## Proteins co-purifying with truncated versus wild-type WAVE2 in mouse B16-F1 melanoma cells

GFP-tagged WAVE2 was expressed in mouse B16-F1 melanoma cells and pulled down with anti-GFP beads, either as the full-length protein or lacking both its proline-rich region and its C-terminal VCA domain. The VCA domain binds and activates the Arp2/3 complex, which nucleates branched actin. Proline-rich regions recruit SH3- and EVH1-domain proteins. WAVE2 sits in the Scar/WAVE regulatory complex that drives lamellipodia. Contrary to the usual view that this complex acts through the VCA domain and Arp2/3, the study found that the complex without its VCA domain still drives normal actin protrusions, and that function is lost only when the proline-rich regions are also removed.

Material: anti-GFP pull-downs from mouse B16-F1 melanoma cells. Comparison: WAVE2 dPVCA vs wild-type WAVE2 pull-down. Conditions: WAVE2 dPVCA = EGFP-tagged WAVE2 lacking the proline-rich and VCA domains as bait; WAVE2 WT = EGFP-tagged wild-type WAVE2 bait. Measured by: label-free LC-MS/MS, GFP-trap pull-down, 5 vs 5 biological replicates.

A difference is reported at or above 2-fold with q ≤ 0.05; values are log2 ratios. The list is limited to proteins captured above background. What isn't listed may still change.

Of 1673 proteins compared, 20 were higher and 46 lower in “WAVE2 dPVCA” than in “WAVE2 WT”.

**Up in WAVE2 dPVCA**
* Prolow-density lipoprotein receptor-related protein 1 (Lrp1) — +5.3, 5/5 agree, q=0.002
* E3 ubiquitin-protein ligase UBR5 (Ubr5) — +4.3, 5/5 agree, q=0.0004
* Protein LYRIC (Mtdh) — +3.2, 5/5 agree, q=0.02
* Regulator of nonsense transcripts 1 (Upf1) — +2.7, 5/5 agree, q=0.005
* Eukaryotic translation initiation factor 3 subunit L (Eif3l) — +2.4, 5/5 agree, q=0.02
* Small ribosomal subunit protein uS15 (Rps13) — +2.0, 5/5 agree, q=0.005
* Small ribosomal subunit protein uS19 (Rps15) — +1.9, 5/5 agree, q=0.01
* Small ribosomal subunit protein uS4 (Rps9) — +1.9, 5/5 agree, q=0.005
* Small ribosomal subunit protein eS4 (Rps4x) — +1.9, 5/5 agree, q=0.005
* Large ribosomal subunit protein uL6 (Rpl9) — +1.8, 5/5 agree, q=0.003
* Small ribosomal subunit protein uS8 (Rps15a) — +1.8, 5/5 agree, q=0.006
* Small ribosomal subunit protein uS3 (Rps3) — +1.8, 5/5 agree, q=0.005
* Small ribosomal subunit protein eS7 (Rps7) — +1.7, 5/5 agree, q=0.005
* Large ribosomal subunit protein uL16 (Rpl10/Rpl10l) — +1.7, 5/5 agree, q=0.005
* Eukaryotic translation initiation factor 3 subunit B (Eif3b) — +1.7, 5/5 agree, q=0.02
* Large ribosomal subunit protein uL10 (Rplp0) — +1.7, 5/5 agree, q=0.005
* Small ribosomal subunit protein eS10 (Rps10) — +1.6, 5/5 agree, q=0.005
* Small ribosomal subunit protein eS26 (Rps26) — +1.6, 5/5 agree, q=0.005
* Large ribosomal subunit protein P2 (Rplp2) — +1.5, 5/5 agree, q=0.01
* Endoplasmic reticulum junction formation protein lunapark (Lnpk) — +1.4, 4/4 agree, q=0.02

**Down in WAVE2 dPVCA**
* Actin-related protein 3 (Actr3) — -11.7, 2/2 agree, q=7e-05
* Actin-related protein 2 (Actr2) — -11.2, 2/2 agree, q=0.0007
* Spectrin beta chain, non-erythrocytic 1 (Sptbn1) — -9.2, 2/2 agree, q=0.005
* Actin-related protein 2/3 complex subunit 3 (Arpc3) — -7.5, 4/4 agree, q=5e-05
* Actin, cytoplasmic 1 (Actb) — -7.2, 2/2 agree, q=0.001
* Epidermal growth factor receptor kinase substrate 8 (Eps8) — -6.0, 2/2 agree, q=0.005
* Src substrate cortactin (Cttn) — -6.0, 4/4 agree, q=0.0003
* E3 ubiquitin-protein transferase MAEA (Maea) — -5.3, 3/3 agree, q=6e-05
* Actin-related protein 2/3 complex subunit 4 (Arpc4) — -5.1, 5/5 agree, q=0.0002
* Programmed cell death protein 2 (Pdcd2) — -3.9, 5/5 agree, q=0.02
* Tight junction protein 2 (Tjp2) — -3.8, 4/4 agree, q=0.006
* F-actin-capping protein subunit alpha-1 (Capza1) — -3.7, 5/5 agree, q=0.001
* Glucose-induced degradation protein 8 homolog (Gid8) — -3.5, 4/4 agree, q=0.0003
* F-actin-capping protein subunit beta (Capzb) — -3.5, 5/5 agree, q=0.001
* Filamin-A (Flna) — -3.3, 5/5 agree, q=0.004
* WD repeat-containing protein 26 (Wdr26) — -3.3, 5/5 agree, q=0.001
* F-actin-capping protein subunit alpha-2 (Capza2) — -3.3, 5/5 agree, q=0.002
* Ras GTPase-activating-like protein IQGAP1 (Iqgap1) — -3.0, 5/5 agree, q=0.005
* Sphingomyelin phosphodiesterase 4 (Smpd4) — -2.7, 4/4 agree, q=0.0001
* Ran-binding protein 10 (Ranbp10) — -1.7, 3/3 agree, q=0.03
* Myosin light polypeptide 6 (Myl6) — -1.5, 5/5 agree, q=0.02
* Clathrin heavy chain 1 (Cltc) — -1.4, 5/5 agree, q=0.005
* Calmodulin-3 (Calm3/Calm2/Calm1/…) — -1.3, 5/5 agree, q=0.02
* WW domain-containing adapter protein with coiled-coil (Wac) — -1.3, 4/4 agree, q=0.02

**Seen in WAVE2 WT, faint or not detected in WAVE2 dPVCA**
* Alpha-actinin-4 (Actn4) — 5/5 replicates
* Gelsolin (Gsn) — 5/5 replicates
* Actin-related protein 2/3 complex subunit 1A (Arpc1a) — 5/5 replicates
* Vasodilator-stimulated phosphoprotein (Vasp) — 5/5 replicates
* Actin-related protein 2/3 complex subunit 5 (Arpc5) — 5/5 replicates
* Beta-actin-like protein 2 (Actbl2) — 4/5 replicates
* Taperin (Tprn) — 5/5 replicates
* DENN domain-containing protein 2B (Dennd2b) — 5/5 replicates
* Homer protein homolog 3 (Homer3) — 5/5 replicates
* Leucine zipper protein 1 (Luzp1) — 4/5 replicates
* Capping protein-inhibiting regulator of actin dynamics (Cracd) — 4/5 replicates
* Allograft inflammatory factor 1-like (Aif1l) — 4/5 replicates
* GAS2-like protein 3 (Gas2l3) — 4/5 replicates
* Protein phosphatase 1 regulatory subunit 12A (Ppp1r12a) — 5/5 replicates
* Phostensin (Ppp1r18) — 4/5 replicates
* Signal-induced proliferation-associated 1-like protein 3 (Sipa1l3) — 5/5 replicates
* Tyrosine-protein kinase ABL1 (Abl1) — 5/5 replicates
* Unconventional myosin-Ie (Myo1e) — 5/5 replicates
* Actin-related protein 3B (Actr3b) — 5/5 replicates
* Signal-induced proliferation-associated protein 1 (Sipa1) — 4/5 replicates
* Inactive tyrosine-protein kinase PRAG1 (Prag1) — 4/5 replicates
* Twinfilin-1 (Twf1) — 5/5 replicates

The proteins lost with the truncated bait are mostly actin machinery: Arp2/3 subunits (Actr2, Actr3, Arpc3, Arpc4, with Arpc1a and Arpc5 detected only with the wild-type bait), capping protein, cortactin, Eps8 and Vasp. This fits loss of the Arp2/3-binding VCA domain and of proline-rich binding sites. The modest rise in ribosomal proteins probably reflects nonspecific background in the pull-down, not a new interaction.